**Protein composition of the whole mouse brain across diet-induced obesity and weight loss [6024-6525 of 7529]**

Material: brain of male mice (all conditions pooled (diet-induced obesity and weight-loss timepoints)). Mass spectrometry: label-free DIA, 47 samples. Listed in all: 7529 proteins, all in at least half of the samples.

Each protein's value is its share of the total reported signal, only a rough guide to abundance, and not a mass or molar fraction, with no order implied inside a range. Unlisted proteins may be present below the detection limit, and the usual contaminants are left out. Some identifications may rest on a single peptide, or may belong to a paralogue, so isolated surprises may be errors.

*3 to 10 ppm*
Symbol	Protein name
Aagab	Alpha- and gamma-adaptin-binding protein p34
Aar2	Protein AAR2 homolog
Abca1	Phospholipid-transporting ATPase ABCA1
Abca9	ATP-binding cassette sub-family A member 9
Acad11	Acyl-CoA dehydrogenase family member 11
Accs	1-aminocyclopropane-1-carboxylate synthase-like protein 1
Acvr1c	Activin receptor type-1C
Ada	Adenosine deaminase
Ahctf1	Protein ELYS
Ajap1	Adherens junction-associated protein 1
Aldh3a1	Aldehyde dehydrogenase, dimeric NADP-preferring
Aldob	Fructose-bisphosphate aldolase B
Alg1	Chitobiosyldiphosphodolichol beta-mannosyltransferase
Alkbh5	RNA demethylase ALKBH5
Amot	Angiomotin
Amz2	Archaemetzincin-2
Anapc5	Anaphase-promoting complex subunit 5
Angel2	Protein angel homolog 2
Ankrd11	Ankyrin repeat domain-containing protein 11
Ankrd33b	Ankyrin repeat domain-containing protein 33B
Ankrd49	Ankyrin repeat domain-containing protein 49
Ano6	Anoctamin-6
Aoc3	Amine oxidase [copper-containing] 3
Ap1m2	AP-1 complex subunit mu-2
Ap4s1	AP-4 complex subunit sigma-1
Ap5b1	AP-5 complex subunit beta-1
Arhgap17	Rho GTPase-activating protein 17
Arhgef25	Rho guanine nucleotide exchange factor 25
Ark2n	Protein ARK2N
Asah2	Neutral ceramidase
Asic2	Acid-sensing ion channel 2
Atf2	Cyclic AMP-dependent transcription factor ATF-2
Atg14	Beclin 1-associated autophagy-related key regulator
Atp5mc2/Atp5mc3/Atp5mc1	ATP synthase F(0) complex subunit C2, mitochondrial
Avil	Advillin
B3galt6	Beta-1,3-galactosyltransferase 6
B3gat1	Galactosylgalactosylxylosylprotein 3-beta-glucuronosyltransferase 1
B4galnt1	Beta-1,4 N-acetylgalactosaminyltransferase 1
Barx2	Homeobox protein BarH-like 2
Bbs1	BBSome complex member BBS1
Bbs7	BBSome complex member BBS7
Bche	Cholinesterase
Bcl7c	B-cell CLL/lymphoma 7 protein family member C
Bend6	BEN domain-containing protein 6
Bex2	Protein BEX2
Bicd1	Protein bicaudal D homolog 1
Bicd2	Protein bicaudal D homolog 2
Bltp1	Bridge-like lipid transfer protein family member 1
Bltp2	Bridge-like lipid transfer protein family member 2
Bmp2k	BMP-2-inducible protein kinase
Bmpr1a	Bone morphogenetic protein receptor type-1A
Bola3	BolA-like protein 3
Brd4	Bromodomain-containing protein 4
Brix1	Ribosome biogenesis protein BRX1 homolog
C3	Complement C3
Cachd1	VWFA and cache domain-containing protein 1
Cacng4	Voltage-dependent calcium channel gamma-4 subunit
Camkmt	Calmodulin-lysine N-methyltransferase
Camp	Cathelicidin antimicrobial peptide
Cand2	Cullin-associated NEDD8-dissociated protein 2
Carns1	Carnosine synthase 1
Cartpt	Cocaine- and amphetamine-regulated transcript protein
Cd151	CD151 antigen
Cdc123	Translation initiation factor eIF2 assembly protein
Cdc26	Anaphase-promoting complex subunit CDC26
Cdh15	Cadherin-15
Cdk19	Cyclin-dependent kinase 19
Cep41	Centrosomal protein of 41 kDa
Cers4	Ceramide synthase 4
Ces1d	Carboxylesterase 1D
Cfap69	Cilia- and flagella-associated protein 69
Champ1	Chromosome alignment-maintaining phosphoprotein 1
Chd8	Chromodomain-helicase-DNA-binding protein 8
Chdh	Choline dehydrogenase, mitochondrial
Chrnb2	Neuronal acetylcholine receptor subunit beta-2
Clgn	Calmegin
Cmya5	Cardiomyopathy-associated protein 5
Cnn2	Calponin-2
Coch	Cochlin
Cog2	Conserved oligomeric Golgi complex subunit 2
Cog8	Conserved oligomeric Golgi complex subunit 8
Col2a1	Collagen alpha-1(II) chain
Coq10b	Coenzyme Q-binding protein COQ10 homolog B, mitochondrial
Cox7b	Cytochrome c oxidase subunit 7B, mitochondrial
Csnk1g2	Casein kinase I isoform gamma-2
Cstpp1	Centriolar satellite-associated tubulin polyglutamylase complex regulator 1
Ctcf	Transcriptional repressor CTCF
Ctdspl	CTD small phosphatase-like protein
Cuedc1	CUE domain-containing protein 1
Cul7	Cullin-7
Cwc15	Spliceosome-associated protein CWC15 homolog
Cwc22	Pre-mRNA-splicing factor CWC22 homolog
Cyb5d2	Neuferricin
Cyct	Cytochrome c, testis-specific
Cyp17a1	Steroid 17-alpha-hydroxylase/17,20 lyase
Cyp20a1	Cytochrome P450 20A1
Cyp4x1	Cytochrome P450 4X1
Dalrd3	DALR anticodon-binding domain-containing protein 3
Dcaf6	DDB1- and CUL4-associated factor 6
Dcp1a	mRNA-decapping enzyme 1A
Dda1	DET1- and DDB1-associated protein 1
Ddr1	Epithelial discoidin domain-containing receptor 1
Ddx21	Nucleolar RNA helicase 2
Ddx50	ATP-dependent RNA helicase DDX50
Ddx56	Probable ATP-dependent RNA helicase DDX56
Deptor	DEP domain-containing mTOR-interacting protein
Dhps	Deoxyhypusine synthase
Dhrs11	Dehydrogenase/reductase SDR family member 11
Dis3	Exosome complex exonuclease RRP44
Disp2	Protein dispatched homolog 2
Dmac1	Distal membrane-arm assembly complex protein 1
Dmap1	DNA methyltransferase 1-associated protein 1
Dnajb12	DnaJ homolog subfamily B member 12
Dnajc28	DnaJ homolog subfamily C member 28
Dnajc9	DnaJ homolog subfamily C member 9
Dnph1	5-hydroxymethyl-dUMP N-hydrolase
Dph5	Diphthine methyl ester synthase
Dph7	Diphthine methyltransferase
Dstyk	Dual serine/threonine and tyrosine protein kinase
Dvl3	Segment polarity protein dishevelled homolog DVL-3
Dync2i2	Cytoplasmic dynein 2 intermediate chain 2
Dzip3	E3 ubiquitin-protein ligase DZIP3
Eeig1	Early estrogen-induced gene 1 protein
Eif4ebp2	Eukaryotic translation initiation factor 4E-binding protein 2
Eml3	Echinoderm microtubule-associated protein-like 3
Epb41l5	Band 4.1-like protein 5
Ercc2	General transcription and DNA repair factor IIH helicase subunit XPD
Exosc10	Exosome complex component 10
Exosc2	Exosome complex component RRP4
Exosc4	Exosome complex component RRP41
Exosc7	Exosome complex exonuclease RRP42
F2	Prothrombin
Fads3	Fatty acid desaturase 3
Fam13c	Protein FAM13C
Fam185a	Protein FAM185A
Fam20b	Glycosaminoglycan xylosylkinase
Fam221a	Protein FAM221A
Fam89b	Leucine repeat adapter protein 25
Far1	Fatty acyl-CoA reductase 1
Fbxo38	F-box only protein 38
Fbxo44	F-box only protein 44
Fcgrt	IgG receptor FcRn large subunit p51
Fdft1	Squalene synthase
Fem1aa	Protein fem-1 homolog A-A
Fer	Tyrosine-protein kinase Fer
Fgd4	FYVE, RhoGEF and PH domain-containing protein 4
Fig4	Polyphosphoinositide phosphatase
Fkbp9	Peptidyl-prolyl cis-trans isomerase FKBP9
Flrt1	Leucine-rich repeat transmembrane protein FLRT1
Flywch1	FLYWCH-type zinc finger-containing protein 1
Fmc1	Protein FMC1 homolog
Fndc3a	Fibronectin type-III domain-containing protein 3A
Foxj3	Forkhead box protein J3
Foxk2	Forkhead box protein K2
Foxo3	Forkhead box protein O3
Frmd6	FERM domain-containing protein 6
Frs2	Fibroblast growth factor receptor substrate 2
Frs3	Fibroblast growth factor receptor substrate 3
Fstl5	Follistatin-related protein 5
Fyco1	FYVE and coiled-coil domain-containing protein 1
Gbp2	Guanylate-binding protein 2
Gbp3	Guanylate-binding protein 3
Ghdc	GH3 domain-containing protein
Gigyf1	GRB10-interacting GYF protein 1
Gjb2	Gap junction beta-2 protein
Gle1	mRNA export factor GLE1
Gls2	Glutaminase liver isoform, mitochondrial
Gne	Bifunctional UDP-N-acetylglucosamine 2-epimerase/N-acetylmannosamine kinase
Golph3l	Golgi phosphoprotein 3-like
Golt1b	Vesicle transport protein GOT1B
Gorab	RAB6-interacting golgin
Gpam	Glycerol-3-phosphate acyltransferase 1, mitochondrial
Gpr107	Protein GPR107
Gpx3	Glutathione peroxidase 3
Gramd1a	Protein Aster-A
Grb14	Growth factor receptor-bound protein 14
Grik5	Glutamate receptor ionotropic, kainate 5
Grp	Gastrin-releasing peptide
Gtf3c2	General transcription factor 3C polypeptide 2
Gtf3c4	General transcription factor 3C polypeptide 4
Gys2	Glycogen [starch] synthase, liver
Hdac5	Histone deacetylase 5
Heatr3	HEAT repeat-containing protein 3
Herc2	E3 ubiquitin-protein ligase HERC2
Hexim1	Protein HEXIM1
Hgh1	Protein HGH1 homolog
Hrh3	Histamine H3 receptor
Ifna13	Interferon alpha-13
Ift122	Intraflagellar transport protein 122 homolog
Ift27	Intraflagellar transport protein 27 homolog
Ift74	Intraflagellar transport protein 74 homolog
Igsf3	Immunoglobulin superfamily member 3
Inpp5e	Phosphatidylinositol polyphosphate 5-phosphatase type IV
Inppl1	Phosphatidylinositol 3,4,5-trisphosphate 5-phosphatase 2
Itgb5	Integrin beta-5
Itih2	Inter-alpha-trypsin inhibitor heavy chain H2
Itih4	Inter alpha-trypsin inhibitor, heavy chain 4
Itpkc	Inositol-trisphosphate 3-kinase C
Jund	Transcription factor JunD
Kank2	KN motif and ankyrin repeat domain-containing protein 2
Kank3	KN motif and ankyrin repeat domain-containing protein 3
Kansl3	KAT8 regulatory NSL complex subunit 3
Kat8	Histone acetyltransferase KAT8
Kcmf1	E3 ubiquitin-protein ligase KCMF1
Kcnh7	Voltage-gated inwardly rectifying potassium channel KCNH7
Kcnj9	G protein-activated inward rectifier potassium channel 3
Kcnq3	Potassium voltage-gated channel subfamily KQT member 3
Kctd10	BTB/POZ domain-containing adapter for CUL3-mediated RhoA degradation protein 3
Kctd2	BTB/POZ domain-containing protein KCTD2
Kctd21	BTB/POZ domain-containing protein KCTD21
Kctd6	BTB/POZ domain-containing protein KCTD6
Kdelr1/Kdelr2	ER lumen protein-retaining receptor 1
Keap1	Kelch-like ECH-associated protein 1
Kifc2	Kinesin-like protein KIFC2
Klhl11	Kelch-like protein 11
Klhl3	Kelch-like protein 3
Klhl9	Kelch-like protein 9
Krit1	Krev interaction trapped protein 1
Lancl3	LanC-like protein 3
Lcn2	Neutrophil gelatinase-associated lipocalin
Lgals3bp	Galectin-3-binding protein
Lgals9	Galectin-9
Lifr	Leukemia inhibitory factor receptor
Lig3	DNA ligase 3
Lipt2	Octanoyl-[acyl-carrier-protein]:protein N-octanoyltransferase LIPT2, mitochondrial
Lmo4	LIM domain transcription factor LMO4
Lonp2	Lon protease homolog 2, peroxisomal
Lrch2	Leucine-rich repeat and calponin homology domain-containing protein 2
Lrch3	DISP complex protein LRCH3
Lrfn3	Leucine-rich repeat and fibronectin type-III domain-containing protein 3
Lrig1	Leucine-rich repeats and immunoglobulin-like domains protein 1
Lrrc1	Leucine-rich repeat-containing protein 1
Lrrn1	Leucine-rich repeat neuronal protein 1
Luzp2	Leucine zipper protein 2
Lyar	Cell growth-regulating nucleolar protein
Lyrm9	LYR motif-containing protein 9
Maf1	Repressor of RNA polymerase III transcription MAF1 homolog
Magt1	Dolichyl-diphosphooligosaccharide--protein glycosyltransferase subunit MAGT1
Mapk11	Mitogen-activated protein kinase 11
Mapk14	Mitogen-activated protein kinase 14
Mat1a	S-adenosylmethionine synthase isoform type-1
Med11	Mediator of RNA polymerase II transcription subunit 11
Med28	Mediator of RNA polymerase II transcription subunit 28
Med30	Mediator of RNA polymerase II transcription subunit 30
Mef2c	Myocyte-specific enhancer factor 2C
Megf8	Multiple epidermal growth factor-like domains protein 8
Mettl1	tRNA (guanine-N(7)-)-methyltransferase
Minar2	Major intrinsically disordered NOTCH2-binding receptor 1-like homolog
Mon1b	Vacuolar fusion protein MON1 homolog B
Mpped2	Metallophosphoesterase MPPED2
Mrpl30	Large ribosomal subunit protein uL30m
Mrpl57	Large ribosomal subunit protein mL63
Mrps6	Small ribosomal subunit protein bS6m
Mthfd2l	Bifunctional methylenetetrahydrofolate dehydrogenase/cyclohydrolase 2, mitochondrial
Mturn	Maturin
Mup5	Major urinary protein 5
Myh7	Myosin-7
Myl11	Myosin regulatory light chain 11
Nags	N-acetylglutamate synthase, mitochondrial
Nat10	RNA cytidine acetyltransferase
Nckap1l	Nck-associated protein 1-like
Ncor1	Nuclear receptor corepressor 1
Nde1	Nuclear distribution protein nudE homolog 1
Ndn	Necdin
Ndufaf6	NADH dehydrogenase (ubiquinone) complex I, assembly factor 6
Nelfe	Negative elongation factor E
Nes	Nestin
Neto1	Neuropilin and tolloid-like protein 1
Nhlrc3	NHL repeat-containing protein 3
Nhsl1	NHS-like protein 1
Nlk	Serine/threonine-protein kinase NLK
Nos1ap	Carboxyl-terminal PDZ ligand of neuronal nitric oxide synthase protein
Nprl3	GATOR1 complex protein NPRL3
Nr2f2	COUP transcription factor 2
Nrip3	Nuclear receptor-interacting protein 3
Nudt12	NAD-capped RNA hydrolase NUDT12
Nudt7	Peroxisomal coenzyme A diphosphatase NUDT7
Nup188	Nucleoporin NUP188
Nup50	Nuclear pore complex protein Nup50
Nvl	Nuclear valosin-containing protein-like
Nyap1	Neuronal tyrosine-phosphorylated phosphoinositide-3-kinase adapter 1
Ocln	Occludin
Optn	Optineurin
Os9	Protein OS-9
Osbpl5	Oxysterol-binding protein-related protein 5
Otub2	Ubiquitin thioesterase OTUB2
Oxld1	Oxidoreductase-like domain-containing protein 1
P01796	Ig heavy chain V-III region A4
P4ha1	Prolyl 4-hydroxylase subunit alpha-1
P4htm	Transmembrane prolyl 4-hydroxylase
Palld	Palladin
Pard3	Partitioning defective 3 homolog
Pbrm1	Protein polybromo-1
Pcdhb14	Protocadherin beta-14
Pde7b	3',5'-cyclic-AMP phosphodiesterase 7B
Peak1	Inactive tyrosine-protein kinase PEAK1
Peli1	E3 ubiquitin-protein ligase pellino homolog 1
Pet117	Protein PET117 homolog, mitochondrial
Pex16	Peroxisomal membrane protein PEX16
Pex3	Peroxisomal biogenesis factor 3
Phax	Phosphorylated adapter RNA export protein
Phc2	Polyhomeotic-like protein 2
Phf14	PHD finger protein 14
Phf2	Lysine-specific demethylase PHF2
Phlda3	Pleckstrin homology-like domain family A member 3
Pigb	GPI alpha-1,2-mannosyltransferase 3
Pih1d1	PIH1 domain-containing protein 1
Pik3ip1	Phosphoinositide-3-kinase-interacting protein 1
Pkn2	Serine/threonine-protein kinase N2
Plcxd2	PI-PLC X domain-containing protein 2
Plekha3	Pleckstrin homology domain-containing family A member 3
Plekhf1	Pleckstrin homology domain-containing family F member 1
Plg	Plasminogen
Plpp7	Inactive phospholipid phosphatase 7
Plxdc1	Plexin domain-containing protein 1
Polb	DNA polymerase beta
Pole2	DNA polymerase epsilon subunit 2
Polr2g	DNA-directed RNA polymerase II subunit RPB7
Pom121	Nuclear envelope pore membrane protein POM 121
Ppil2	RING-type E3 ubiquitin-protein ligase PPIL2
Ppil4	Peptidyl-prolyl cis-trans isomerase-like 4
Ppp1r17	Protein phosphatase 1 regulatory subunit 17
Ppp1r3g	Protein phosphatase 1 regulatory subunit 3G
Ppp4r1	Serine/threonine-protein phosphatase 4 regulatory subunit 1
Prkg2	cGMP-dependent protein kinase 2
Prmt9	Protein arginine N-methyltransferase 9
Prr12	Proline-rich protein 12
Psmb8	Proteasome subunit beta type-8
Psmg4	Proteasome assembly chaperone 4
Ptgis	Prostacyclin synthase
Ptov1	Prostate tumor-overexpressed gene 1 protein homolog
Ptpn3	Tyrosine-protein phosphatase non-receptor type 3
Ptpn6	Tyrosine-protein phosphatase non-receptor type 6
Ptpru	Receptor-type tyrosine-protein phosphatase U
Pycr1	Pyrroline-5-carboxylate reductase 1, mitochondrial
Q80X32	UPF0461 protein C5orf24 homolog
Q8BGK9	Uncharacterized protein C3orf18 homolog
Q8BZJ8	Uncharacterized protein C8orf34 homolog
Q9CWB7	Glutaredoxin-like protein C5orf63 homolog
Qprt	Nicotinate-nucleotide pyrophosphorylase [carboxylating]
R3hcc1	R3H and coiled-coil domain-containing protein 1
Rabl3	Rab-like protein 3
Rai1	Retinoic acid-induced protein 1
Ralgps1	Ras-specific guanine nucleotide-releasing factor RalGPS1
Rasa2	Ras GTPase-activating protein 2
Rbm15b	Putative RNA-binding protein 15B
Rbm27	RNA-binding protein 27
Rbm4	RNA-binding protein 4
Rbp4	Retinol-binding protein 4
Rcor3	REST corepressor 3
Rgs3	Regulator of G-protein signaling 3
Rictor	Rapamycin-insensitive companion of mTOR
Rigi	Antiviral innate immune response receptor RIG-I
Rint1	RAD50-interacting protein 1
Rit1	GTP-binding protein Rit1
Rnf126	E3 ubiquitin-protein ligase RNF126
Rnf130	E3 ubiquitin-protein ligase RNF130
Rnf181	E3 ubiquitin-protein ligase RNF181
Rnf2	E3 ubiquitin-protein ligase RING2
Rnf220	E3 ubiquitin-protein ligase Rnf220
Rnf40	E3 ubiquitin-protein ligase BRE1B
Rngtt	mRNA-capping enzyme
Rplp1	Large ribosomal subunit protein P1
Rpusd2	Pseudouridylate synthase RPUSD2
Rpusd3	Mitochondrial mRNA pseudouridine synthase Rpusd3
Rragb	Ras-related GTP-binding protein B
Rrp1	Ribosomal RNA processing protein 1 homolog A
Rsrc1	Serine/Arginine-related protein 53
S100a4	Protein S100-A4
Scaf1	Splicing factor, arginine/serine-rich 19
Scap	Sterol regulatory element-binding protein cleavage-activating protein
Sdc2	Syndecan-2
Selenoh	Selenoprotein H
Selenos	Selenoprotein S
Senp8	Sentrin-specific protease 8
Serhl	Serine hydrolase-like protein
Serinc1	Serine incorporator 1
Siae	Sialate O-acetylesterase
Sipa1l3	Signal-induced proliferation-associated 1-like protein 3
Slc25a24	Mitochondrial adenyl nucleotide antiporter SLC25A24
Slc26a6	Solute carrier family 26 member 6
Slc35a1	CMP-sialic acid transporter
Slc6a4	Sodium-dependent serotonin transporter
Slc7a6os	Probable RNA polymerase II nuclear localization protein SLC7A6OS
Slitrk2	SLIT and NTRK-like protein 2
Slitrk4	SLIT and NTRK-like protein 4
Slitrk5	SLIT and NTRK-like protein 5
Smg8	Nonsense-mediated mRNA decay factor SMG8
Smpx	Small muscular protein
Smug1	Single-strand selective monofunctional uracil DNA glycosylase
Smyd2	N-lysine methyltransferase SMYD2
Snx13	Sorting nexin-13
Snx14	Sorting nexin-14
Snx25	Sorting nexin-25
Sorbs3	Vinexin
Sos2	Son of sevenless homolog 2
Spred3	Sprouty-related, EVH1 domain-containing protein 3
Sptlc2	Serine palmitoyltransferase 2
Sra1	Steroid receptor RNA activator 1
Srd5a3	Polyprenal reductase
St3gal3	CMP-N-acetylneuraminate-beta-1,4-galactoside alpha-2,3-sialyltransferase
St7	Suppressor of tumorigenicity 7 protein
Stac2	SH3 and cysteine-rich domain-containing protein 2
Stard5	StAR-related lipid transfer protein 5
Stau2	Double-stranded RNA-binding protein Staufen homolog 2
Stradb	STE20-related kinase adapter protein beta
Stx3	Syntaxin-3
Svil	Supervillin
Synpo2	Synaptopodin-2
Syt10	Synaptotagmin-10
Szrd1	SUZ RNA-binding domain-containing
Taf11	Transcription initiation factor TFIID subunit 11
Taf9b/Taf9	Transcription initiation factor TFIID subunit 9B
Tbc1d22a	TBC1 domain family member 22A
Tbc1d23	TBC1 domain family member 23
Tbc1d8b	TBC1 domain family member 8B
TCAIM	T-cell activation inhibitor, mitochondrial
Tceal1	Transcription elongation factor A protein-like 1
Tdrd7	Tudor domain-containing protein 7
Terf2	Telomeric repeat-binding factor 2
Terf2ip	Telomeric repeat-binding factor 2-interacting protein 1
Tex10	Testis-expressed protein 10
Tgoln1	Trans-Golgi network integral membrane protein 1
Thap11	THAP domain-containing protein 11
Thumpd3	tRNA (guanine(6)-N(2))-methyltransferase THUMP3
Timm17a	Mitochondrial import inner membrane translocase subunit Tim17-A
Tm7sf2	Delta(14)-sterol reductase TM7SF2
Tmbim6	Bax inhibitor 1
Tmc5	Transmembrane channel-like protein 5
Tmem100	Transmembrane protein 100
Tmem175	Endosomal/lysosomal proton channel TMEM175
Tmem177	Transmembrane protein 177
Tmem25	Transmembrane protein 25
Tmem278	Transmembrane protein 278
Tmem41b	Transmembrane protein 41B
Tmem63a	Mechanosensitive cation channel TMEM63A
Tmem63c	Osmosensitive cation channel TMEM63C
Tnip1	TNFAIP3-interacting protein 1
Tnk2	Activated CDC42 kinase 1
Tns2	Tensin-2
Toe1	Target of EGR1 protein 1
Tor1aip2	Torsin-1A-interacting protein 2, isoform IFRG15
Tor1b	Torsin-1B
Trabd	TraB domain-containing protein
Trpc1	Short transient receptor potential channel 1
Ttc8	Tetratricopeptide repeat protein 8
Tulp4	Tubby-related protein 4
Txndc16	Thioredoxin domain-containing protein 16
Txnl4a	Thioredoxin-like protein 4A
Ubap1	Ubiquitin-associated protein 1
Ucp3	Putative mitochondrial transporter UCP3
Ulk1	Serine/threonine-protein kinase ULK1
Ulk2	Serine/threonine-protein kinase ULK2
Usp22	Ubiquitin carboxyl-terminal hydrolase 22
Usp33	Ubiquitin carboxyl-terminal hydrolase 33
Usp34	Ubiquitin carboxyl-terminal hydrolase 34
Utp6	U3 small nucleolar RNA-associated protein 6 homolog
Vcpkmt	Protein N-lysine methyltransferase METTL21D
Vhl	von Hippel-Lindau disease tumor suppressor
Vmo1	Vitelline membrane outer layer protein 1 homolog
Vrk3	Serine/threonine-protein kinase VRK3
Vwa5b1	von Willebrand factor A domain-containing protein 5B1
Wdr33	pre-mRNA 3' end processing protein WDR33
Wwc1	Protein KIBRA
Xiap	E3 ubiquitin-protein ligase XIAP
Xpo6	Exportin-6
Xpr1	Solute carrier family 53 member 1
Xrcc5	X-ray repair cross-complementing protein 5
Zdhhc14	Palmitoyltransferase ZDHHC14
Zhx3	Zinc fingers and homeoboxes protein 3
Znf318	Zinc finger protein 318
Znf365	Protein ZNF365
Znf593	Zinc finger protein 593
Znf598	E3 ubiquitin-protein ligase ZNF598
Znrf1	E3 ubiquitin-protein ligase ZNRF1
Znrf2	E3 ubiquitin-protein ligase ZNRF2
Zup1	Zinc finger-containing ubiquitin peptidase 1

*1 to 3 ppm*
Symbol	Protein name
Btbd1	BTB/POZ domain-containing protein 1
Card19	Caspase recruitment domain-containing protein 19
Casc3	Protein CASC3
Chuk	Inhibitor of nuclear factor kappa-B kinase subunit alpha
Cyp27a1	Sterol 26-hydroxylase, mitochondrial
Elmod2	ELMO domain-containing protein 2
Epb41l4b	Band 4.1-like protein 4B
Exd2	Exonuclease 3'-5' domain-containing protein 2
Exosc3	Exosome complex component RRP40
Gtf3c5	General transcription factor 3C polypeptide 5
H2-K1	H-2 class I histocompatibility antigen, K-B alpha chain
Mdm4	Protein Mdm4
Nop2	28S rRNA (cytosine-C(5))-methyltransferase
Orm1	Alpha-1-acid glycoprotein 1
Pabir1	P2R1A-PPP2R2A-interacting phosphatase regulator 1
Phka2	Phosphorylase b kinase regulatory subunit alpha, liver isoform
Plcd4	1-phosphatidylinositol 4,5-bisphosphate phosphodiesterase delta-4
Pwp1	Periodic tryptophan protein 1 homolog
Rab26	Ras-related protein Rab-26
Serpina3n	Serine protease inhibitor A3N
Tmem179	Transmembrane protein 179
Vav3	Guanine nucleotide exchange factor VAV3
Wtap	Pre-mRNA-splicing regulator WTAP
Zcchc8	Zinc finger CCHC domain-containing protein 8
Znf22	Zinc finger protein 22